== Histone-lysine N-methyltransferase ASHR2 (ASHR2), Arabidopsis thaliana ==

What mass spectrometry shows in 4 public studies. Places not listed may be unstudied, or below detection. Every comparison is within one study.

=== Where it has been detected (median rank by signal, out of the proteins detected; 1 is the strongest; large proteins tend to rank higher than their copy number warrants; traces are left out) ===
  cell suspension culture; no. 3100 of 4800 (1 study)
  seedling; no. 4300 of 6300 (2 studies, 4000 to 4600)

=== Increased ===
  nitrogen starvation vs control with nitrogen, in atg5 knockout [Arabidopsis thaliana plants]: 3.3× (n=4)

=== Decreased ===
  light-grown vs dark-grown [Arabidopsis thaliana cell suspension cultures]: 1.6× (n=4)
  carbon starvation vs control with carbon [Arabidopsis thaliana Col-0 plants]: 1.5× (n=4)
  carbon starvation vs control with carbon, in atg5 knockout [Arabidopsis thaliana plants]: 1.8× (n=4)
  carbon starvation vs control with carbon, in atg7 knockout [Arabidopsis thaliana plants]: 1.8× (n=4)
  nitrogen starvation vs control with nitrogen, in atg8 nine-gene mutant [Arabidopsis thaliana plants]: 4.1× (n=4)